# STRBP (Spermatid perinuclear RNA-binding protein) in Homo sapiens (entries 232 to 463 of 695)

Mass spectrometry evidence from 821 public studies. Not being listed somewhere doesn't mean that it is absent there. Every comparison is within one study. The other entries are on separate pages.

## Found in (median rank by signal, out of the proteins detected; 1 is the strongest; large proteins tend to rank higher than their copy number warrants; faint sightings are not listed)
Kasumi-1 cells	#1700 of 4500 (3 studies, 1400 to 2100)
iPSC-derived retinal pigment epithelium	#2200 of 7600 (1 study)
colorectal tumor	#2100 of 7000 (2 studies, 1600 to 2600)
MOLT-16 cells	#1500 of 3400 (1 study)
TT cells	#2300 of 8100 (1 study)
patient-derived tumoroids	#2100 of 6600 (1 study)
K029A cells	#2000 of 6300 (1 study)
C1R cells	#1200 of 2200 (1 study)
CD34+ bone marrow cells	#1600 of 4100 (1 study)
451Lu cells	#1600 of 4000 (1 study)
A549 cells (Homo sapiens with Influenza A virus)	#2200 of 7100 (4 studies, 970 to 3200)
LS174T cells	#1800 of 4700 (2 studies, 1600 to 1900)
SW620 cells	#2100 of 6700 (4 studies, 740 to 2600)
memory T cells	#2000 of 5500 (1 study)
A549 cells (Homo sapiens with Influenza B virus)	#1900 of 5300 (1 study)
A549 cells	#2100 of 6500 (24 studies, middle half 1600 to 2600)
H1299 cells	#2300 of 7500 (2 studies)
T-REx-293 cells	#2200 of 7100 (2 studies, 2200 to 2300)
prefrontal cortex	#2500 of 8500 (1 study)
PLB-985 cells	#2000 of 5900 (1 study)
OVSAHO cells	#1900 of 5000 (1 study)
OCI-AML5 cells	#2000 of 5900 (1 study)
cancer cell lines	#2200 of 6900 (2 studies, 2100 to 2300)
22Rv1 cells	#1900 of 5200 (7 studies, 1300 to 3000)
THP-1 macrophages	#2000 of 5600 (4 studies, 1800 to 3400)
Ewing sarcoma xenograft tumors (Homo sapiens with Mus musculus)	#2000 of 5600 (1 study)
imBMEP-A cells	#1600 of 3500 (1 study)
CCRF-CEM cells	#1600 of 3600 (1 study)
THP-1 cells (Homo sapiens with Semliki Forest virus)	#1900 of 4900 (1 study)
HT-1080 cells	#2200 of 6600 (4 studies, 730 to 3900)
HEK293T cells (Homo sapiens with Severe acute respiratory syndrome coronavirus 2)	#2000 of 5200 (1 study)
placenta	#1400 of 2500 (1 study)
A431/CCKBR cells	#1600 of 3500 (1 study)
peripheral blood mononuclear cells	#2100 of 5900 (3 studies, 570 to 2600)
HaCaT cells	#2300 of 7100 (4 studies, 1400 to 3800)
ES-2 cells	#1900 of 4800 (1 study)
hematopoietic stem cells	#1600 of 3500 (1 study)
MDA-MB-231 cells	#2200 of 6400 (12 studies, middle half 1800 to 3500)
pelvis	#2100 of 5400 (1 study)
vertebra	#2100 of 5700 (1 study)
lentoid bodies	#2600 of 8700 (1 study)
KG-1a cells	#2200 of 6000 (1 study)
Huh1 cells	#2200 of 5900 (2 studies, 1300 to 3100)
midbrain organoids	#1400 of 2500 (1 study)
thymus	#1600 of 3100 (1 study)
hippocampal graft (Homo sapiens with Mus musculus)	#2500 of 7600 (1 study)
EBC-1 cells	#2400 of 7100 (1 study)
HT-29 cells	#2400 of 7100 (6 studies, 400 to 4000)
colorectal adenoma	#2100 of 5200 (2 studies, 980 to 3200)
brain microvascular endothelial cells	#2000 of 4900 (3 studies, 1600 to 5200)
SeAx cells	#1700 of 3500 (1 study)
iPSC-derived midbrain dopaminergic neurons	#2400 of 6800 (2 studies, 930 to 3900)
HK-2 cells	#2000 of 4600 (2 studies, 950 to 3000)
exocrine pancreas parenchyma	#2200 of 5900 (1 study)
1321N1 cells	#3000 of 11000 (1 study)
breast tumor	#2000 of 4900 (3 studies, 1200 to 2800)
CD4+ T cells	#2600 of 7700 (2 studies, 1100 to 4000)
pluripotent stem cells	#2200 of 5600 (1 study)
H441 cells	#2600 of 7700 (2 studies, 1400 to 3800)
iPSC-derived cortical neurons	#2200 of 5500 (2 studies, 1500 to 2800)
HFFF-TERT fibroblasts (Homo sapiens with Human betaherpesvirus 5)	#2600 of 7800 (1 study)
OCI-AML2 cells	#2100 of 5200 (2 studies, 1600 to 2600)
NBL-S cells	#1800 of 3900 (1 study)
A549-ACE2 cells	#2200 of 5700 (3 studies, 1700 to 2400)
SET-2 cells	#2300 of 5900 (1 study)
GAMG cells	#2500 of 7000 (2 studies, 2100 to 2800)
HCA2 fibroblasts	#1300 of 2000 (1 study)
HLE-B3 cells	#2000 of 4600 (1 study)
2102Ep cells	#1700 of 3200 (1 study)
UT-7 cells	#2300 of 5900 (1 study)
DU145 cells	#2300 of 6200 (2 studies, 1900 to 2700)
NLF cells	#1800 of 3600 (1 study)
BeWo b30 cells	#1700 of 3400 (1 study)
AML blasts	#2300 of 5800 (2 studies, 1800 to 2800)
left ventricle	#2200 of 5300 (2 studies)
SaOS-2 cells	#2200 of 5400 (2 studies, 2000 to 2400)
HepG2 cells	#2500 of 7000 (16 studies, middle half 1100 to 2900)
MEG-01 cells	#2600 of 7300 (2 studies, 1000 to 4200)
embryoid bodies	#2600 of 7200 (1 study)
ME-1 cells	#2300 of 5800 (1 study)
MOLM-13 cells	#2600 of 7600 (2 studies, 2300 to 3000)
A549-ACE2 cells (Homo sapiens with Severe acute respiratory syndrome coronavirus 2)	#2300 of 5700 (3 studies, 1700 to 2600)
T47D cells	#2200 of 5200 (6 studies, 490 to 2500)
HEL92.1.7 cells	#2300 of 5800 (1 study)
HEK293 Flp-In cells	#2800 of 8400 (1 study)
A549 cells (Homo sapiens with Human adenovirus C serotype 5)	#2300 of 5600 (1 study)
ML-2 cells	#2300 of 5800 (1 study)
dermal fibroblasts	#2600 of 7200 (2 studies, 1300 to 3900)
SU.86.86 cells	#2800 of 7900 (1 study)
SK-OV-3 cells	#2200 of 4800 (3 studies, 2000 to 2600)
CaOV3 cells	#2200 of 5000 (1 study)
MM6 cells	#2400 of 5900 (1 study)
induced regulatory T cells	#1900 of 3500 (1 study)
lung microvascular endothelial cells	#2100 of 4600 (1 study)
U937 cells	#2400 of 5800 (5 studies, 1100 to 3200)
brainstem organoids	#1700 of 3000 (1 study)
Caco-2 cells	#2500 of 6000 (4 studies, 2200 to 3400)
SK-N-BE(2) cells	#2600 of 6600 (2 studies, 1500 to 3600)
tumor	#2500 of 6200 (1 study)
naive T cells	#2300 of 5400 (1 study)
P12-ICHIKAWA cells	#1800 of 3300 (1 study)
iPSC-derived astrocytes	#2600 of 6800 (3 studies, 2200 to 4300)
PEER cells	#1900 of 3400 (1 study)
SU-DIPGXIII cells	#1600 of 2600 (1 study)
cerebral cortex	#2500 of 6100 (2 studies, 1700 to 3300)
pancreatic cancer cells	#2500 of 6300 (3 studies, 1300 to 3800)
liver metastasis	#2700 of 7000 (1 study)
ALL-SIL cells	#1800 of 3300 (1 study)
PC-3 cells	#2800 of 7500 (4 studies, 270 to 4300)
A549-ACE2 cells (Homo sapiens with Severe acute respiratory syndrome-related coronavirus)	#2400 of 5700 (1 study)
breast	#2500 of 5900 (1 study)
Capan-2 cells	#1600 of 2400 (1 study)
RD cells	#2900 of 7700 (2 studies, 1800 to 4000)
DAOY cells	#2500 of 5900 (2 studies, 2500 to 2600)
KURAMOCHI cells	#2300 of 5100 (1 study)
SK-N-SH cells	#1900 of 3300 (1 study)
HK-2 cells (Homo sapiens with Severe acute respiratory syndrome coronavirus 2)	#2200 of 4300 (1 study)
blastocyst	#2500 of 5800 (1 study)
U2OS cells	#2700 of 6700 (12 studies, middle half 2000 to 3600)
ARPE-19 cells	#2700 of 6600 (2 studies, 2500 to 2900)
OV81.2 cells	#2800 of 7200 (1 study)
urothelial tumoroids	#2100 of 3800 (1 study)
92-1 cells	#1800 of 2900 (1 study)
HCT116 cells	#2600 of 6100 (22 studies, middle half 1900 to 3200)
ChiPS4 cells	#2100 of 3900 (1 study)
Hep3B2.1-7 cells	#2800 of 6600 (1 study)
glioblastoma stem cells	#2000 of 3400 (1 study)
iPSC-derived myoblasts	#2600 of 5700 (1 study)
tonsil	#2100 of 3600 (2 studies, 1000 to 3100)
Mono-Mac-6 cells	#2700 of 6000 (1 study)
KARPAS-45 cells	#2000 of 3400 (1 study)
T cells	#2200 of 4200 (4 studies, 430 to 3000)
enteroids	#2800 of 6300 (1 study)
cardiac microtissues	#1800 of 2800 (1 study)
skin organoid epidermis	#2900 of 7100 (1 study)
T24 cells	#2700 of 5700 (3 studies, 1700 to 4000)
NCI-H292 cells	#2700 of 6000 (1 study)
A375 cells	#2900 of 6800 (7 studies, 1100 to 4100)
HPAC cells	#2800 of 6100 (1 study)
pancreatic neuroendocrine neoplasm	#3000 of 7000 (1 study)
NB1 cells	#3200 of 8300 (2 studies, 2300 to 4100)
nasal epithelium ALI culture	#2300 of 4300 (1 study)
trophoblast stem cells	#2600 of 5200 (2 studies, 1900 to 3200)
LOUCY cells	#2100 of 3600 (1 study)
U251 cells	#2600 of 5400 (3 studies, 2400 to 4100)
EOL-1 cells	#2700 of 5900 (1 study)
LM2 cells	#3100 of 7400 (1 study)
OMM2.3 cells	#2100 of 3300 (1 study)
activated CD4+ T cells	#2100 of 3400 (1 study)
KG-1 cells	#2800 of 6000 (1 study)
pleura	#2700 of 5500 (1 study)
SCC61 cells	#2100 of 3300 (1 study)
temporal cortex	#2700 of 5300 (1 study)
SNU-423 cells	#3000 of 6600 (1 study)
kidney tubular epithelial cells	#3500 of 9200 (1 study)
medulla oblongata	#2000 of 2900 (1 study)
SK-N-BE(2)-C cells	#2600 of 4700 (1 study)
nasal epithelium ALI culture (Homo sapiens with Severe acute respiratory syndrome coronavirus 2)	#2400 of 4300 (1 study)
peripheral blood leukocytes	#2400 of 4100 (1 study)
mesenchymal stem cells	#3200 of 7200 (2 studies, 2700 to 3700)
frontal cortex	#2400 of 4100 (3 studies, 2100 to 2600)
low-grade serous ovarian carcinoma cell lines	#2800 of 5500 (1 study)
skull	#2700 of 5100 (1 study)
Caco-2 cells (Homo sapiens with Severe acute respiratory syndrome coronavirus 2)	#2700 of 5200 (3 studies, 2300 to 3000)
colon mucosa	#2500 of 4600 (2 studies, 2000 to 3100)
fibroblasts (Homo sapiens with Human betaherpesvirus 5)	#3100 of 6900 (1 study)
iPSC-derived podocytes	#2200 of 3400 (1 study)
dentate gyrus	#2600 of 4900 (1 study)
U1 cells (Homo sapiens with Human immunodeficiency virus 1)	#3000 of 6400 (1 study)
iPSC-derived microglia	#3100 of 6500 (1 study)
placenta barrier model	#3200 of 7000 (1 study)
retinal pigment epithelium	#3200 of 7100 (1 study)
VL-17A cells	#3000 of 6100 (1 study)
SIG-M5 cells	#3000 of 5800 (1 study)
Purkinje cells	#2300 of 3400 (1 study)
acute myeloid leukemia cells	#2600 of 4300 (1 study)
osteosarcoma cells	#3300 of 7100 (1 study)
HFFF2 cells (Homo sapiens with Human betaherpesvirus 5)	#3200 of 6800 (1 study)
NB4 cells	#3000 of 6000 (1 study)
PL-21 cells	#3000 of 5700 (1 study)
HPB-ALL cells	#2200 of 3200 (1 study)
PEO1 cells	#3200 of 6300 (1 study)
ERα-CALUX cells	#2800 of 4700 (1 study)
stem cell-derived islets	#2800 of 4700 (1 study)
skin tumor	#3300 of 6500 (1 study)
HCT-15 cells	#3100 of 5900 (2 studies)
pancreatic stroma	#3000 of 5300 (1 study)
endothelial colony forming cells	#3700 of 8300 (1 study)
TIG-3 cells	#3400 of 6700 (1 study)
Ewing sarcoma cells	#3500 of 7300 (1 study)
liver	#3100 of 5600 (5 studies, 1300 to 5300)
giant cell tumor of bone cells	#3500 of 7000 (1 study)
lung	#4100 of 9800 (2 studies, 3300 to 4900)
prostate	#2800 of 4700 (2 studies, 1300 to 4400)
cardiac organoids	#3000 of 5200 (2 studies, 1500 to 4500)
lung tumor	#3400 of 6800 (2 studies, 3200 to 3700)
mammary epithelial and breast cancer cell lines	#2700 of 4300 (1 study)
nasal mucosa	#2600 of 4000 (1 study)
HUVEC-CS cells	#3200 of 5900 (1 study)
luminal progenitor cells	#3200 of 5800 (1 study)
CHME3 cells	#2600 of 3800 (1 study)
induced hepatocytes	#3200 of 5900 (1 study)
intestinal organoid monolayers (Homo sapiens with microbial community)	#3400 of 6300 (1 study)
jejunal enteroids	#3500 of 6700 (1 study)
skin	#2900 of 4800 (3 studies, 1400 to 2900)
colon	#2800 of 4400 (3 studies, 2700 to 3700)
LX-2 cells	#3700 of 7300 (2 studies, 3600 to 3700)
N/TERT keratinocytes	#2900 of 4700 (1 study)
LM3 cells	#3100 of 5300 (1 study)
OCI-AML3 cells	#3400 of 6000 (1 study)
skull bone marrow	#2900 of 4300 (1 study)
esophagus	#3300 of 5900 (2 studies, 3100 to 3600)
MV4-11 cells	#3700 of 7000 (4 studies, 3000 to 4400)
lymphoma cell lines	#4200 of 9100 (1 study)
foreskin fibroblasts	#3100 of 5100 (2 studies, 1600 to 4700)
keratinocytes	#2800 of 4200 (1 study)
MelJuSo cells	#3600 of 6700 (1 study)
SK-MEL-28 cells	#4600 of 11000 (1 study)
ovarian clear cell carcinoma cells	#3500 of 6100 (1 study)
ovarian carcinoma	#3000 of 4400 (1 study)
WM239A cells	#3800 of 7200 (1 study)
PANC-1 cells	#3800 of 7200 (4 studies, 3200 to 5200)
pancreas	#3600 of 6300 (2 studies)
AsPC-1 cells	#3700 of 6700 (1 study)
transplanted colon organoids	#3700 of 6700 (1 study)
AGS cells	#3300 of 5300 (3 studies, 3300 to 3500)
jejunal enterocytes	#3600 of 6200 (1 study)
kidney	#3700 of 6400 (1 study)
2-cell embryo	#3600 of 6100 (1 study)
MCF10A cells	#3900 of 7200 (5 studies, 400 to 4700)
urothelial cells (Homo sapiens with BK polyomavirus)	#4000 of 7500 (1 study)
fibroblasts (Homo sapiens with human cytomegalovirus)	#3800 of 6600 (1 study)